**Map7d1 (MAP7 domain-containing protein 1), Rattus norvegicus**

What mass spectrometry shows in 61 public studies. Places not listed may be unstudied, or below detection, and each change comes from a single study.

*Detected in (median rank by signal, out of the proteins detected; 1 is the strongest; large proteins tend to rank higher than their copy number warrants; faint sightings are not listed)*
cerebellar white matter; #800 of 4900 (1 study)
cerebellum molecular layer; #820 of 5100 (1 study)
medial prefrontal cortex; #1200 of 4500 (1 study)
spinal cord; #1400 of 6200 (3 studies, 530 to 1900)
primitive heart tube; #1500 of 7100 (1 study)
heart primordium; #1600 of 7200 (1 study)
trigeminal ganglion; #1400 of 4800 (1 study)
skeletal muscle; #1200 of 3400 (1 study)
right atrium; #1600 of 5700 (1 study)
cortical neurons; #1500 of 4700 (1 study)
lung; #2000 of 7600 (2 studies, 1300 to 2700)
neurointermediate lobe of pituitary; #2000 of 7400 (2 studies, 1700 to 2300)
left atrium; #1800 of 5600 (1 study)
left ventricle; #1800 of 5400 (1 study)
bone marrow mesenchymal stromal cells; #2100 of 7300 (1 study)
cardiomyocyte-neuron co-culture; #1200 of 2500 (1 study)
right ventricle; #1800 of 5300 (1 study)
medial amygdala; #1800 of 4500 (1 study)
brain; #1500 of 3300 (7 studies, 1300 to 2200)
cardiomyocytes; #1700 of 4000 (3 studies, 1400 to 1700)
heart; #1800 of 4400 (7 studies, 560 to 2200)
neocortex; #1500 of 3300 (1 study)
frontal cortex; #2000 of 5800 (2 studies, 1400 to 2600)
hippocampus; #1800 of 4600 (8 studies, middle half 1100 to 2100)
oligodendrocyte precursor cells; #1600 of 3400 (1 study)
heart left ventricle; #1700 of 3400 (3 studies, 1600 to 2200)
nucleus accumbens; #2300 of 5900 (2 studies, 1500 to 3100)
atrial cardiomyocytes; #2000 of 4400 (1 study)
cardiac fibroblasts; #1700 of 2800 (1 study)
PC12 cells; #2100 of 3900 (1 study)
INS-1 cells; #2600 of 5000 (1 study)
INS-1E cells; #3800 of 10000 (1 study)
prostate; #2400 of 3900 (1 study)
cerebral cortex; #2500 of 3900 (1 study)
astrocytes; #2400 of 3700 (1 study)
glomerulus; #3200 of 6200 (1 study)
kidney; #4000 of 6500 (2 studies, 3300 to 4600)

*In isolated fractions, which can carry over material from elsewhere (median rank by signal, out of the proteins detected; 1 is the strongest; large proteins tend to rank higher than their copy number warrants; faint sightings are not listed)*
L6 myoblasts, membranes; #790 of 6200 (1 study)
frontal cortex, synaptosomes; #1400 of 6700 (1 study)
liver, microsomes; #1300 of 5400 (1 study)
INS-1E cells, nucleus; #1800 of 9300 (1 study)

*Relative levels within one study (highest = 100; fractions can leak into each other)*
skeletal muscle 100, lung 95, kidney 24, testis 15
fractions of INS-1E cells: nucleus 100, cytoplasm 45, whole 25, membranes 14

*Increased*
hearts of young Sprague-Dawley rats, males and females pooled; doxorubicin vs saline: 1.6x (n=6)
membrane-enriched fraction of rat L6 myoblast cell line differentiated into myotubes; 1 day of differentiation vs undifferentiated myoblasts: 1.4x (n=3)

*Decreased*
rat INS-1E insulinoma cells; thapsigargin 200 nM (24 h) vs untreated: 1.4x (n=2)

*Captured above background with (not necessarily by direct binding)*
GST-14-3-3 epsilon pull-downs from cortical neuron lysate of embryonic rats; wild-type 14-3-3 pull-down vs K49E mutant 14-3-3 pull-down, both with vehicle: quantified only in WT vehicle (n=3)

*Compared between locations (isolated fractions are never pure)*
femoral bone tissue of rats; defect callus with scaffold vs contralateral bone, diabetic rats, 21 days: 3.1x higher (n=4)
Rattus norvegicus INS-1E cells; membrane fraction vs total lysate: 2.2x lower (n=3)
Rattus norvegicus INS-1E cells; nucleus vs total lysate: 3.4x higher (n=3)
Rattus norvegicus; lung vs kidney: 3.7x higher (n=4)
Rattus norvegicus; leg muscle vs kidney: 4.6x higher (n=4)

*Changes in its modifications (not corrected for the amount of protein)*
S251 and/or S254 phosphorylation (A0A8I5ZM56): differentiated rat L6 myotubes; DNP vs untreated: 3.4x lower (n=4)
S544 phosphorylation (A0A8I5ZM56): differentiated rat L6 myotubes; hyperosmotic stress vs untreated: 3x lower (n=3)
S548 phosphorylation (A0A8I5ZM56): differentiated rat L6 myotubes; hyperosmotic stress vs untreated: 3.4x lower (n=3)
S552 phosphorylation (A0A8I5ZM56): differentiated rat L6 myotubes; hyperosmotic stress vs untreated: 3.6x lower (n=3)
S95 phosphorylation (A0A8I5ZM56): differentiated rat L6 myotubes; hyperosmotic stress vs untreated: 12x lower (n=3)
T99 phosphorylation (A0A8I5ZM56): differentiated rat L6 myotubes; hyperosmotic stress vs untreated: 12x lower (n=3)